**Gallus gallus NCBP3 Nuclear cap-binding protein subunit 3 [Q5ZM19]**

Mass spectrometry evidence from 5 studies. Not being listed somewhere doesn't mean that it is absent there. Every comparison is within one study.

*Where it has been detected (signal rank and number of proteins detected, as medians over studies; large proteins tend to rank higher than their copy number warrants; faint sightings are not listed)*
midbrain  no. 2100 of 5800 (1 study)
chondrogenic micromass culture  no. 2600 of 5900 (1 study)
DT40 cells  no. 2700 of 6100 (1 study)
bursa of Fabricius (Gallus gallus with Reticuloendotheliosis virus)  no. 3000 of 5600 (1 study)

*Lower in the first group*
chondrogenic micromass cultures from chicken embryonic limb bud chondroprogenitor cells; day 15 vs day 1 of chondrogenic culture: 1.5x (n=3)
chondrogenic micromass cultures from chicken embryonic limb bud chondroprogenitor cells; day 6 vs day 1 of chondrogenic culture: 1.9x (n=3)

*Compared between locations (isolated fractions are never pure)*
Gallus gallus embryo cells; migrasomes (collagen) vs cell body: 2.2x lower (n=3)
Gallus gallus embryo cells; migrasomes (trypsin) vs cell body: 2.4x lower (n=2)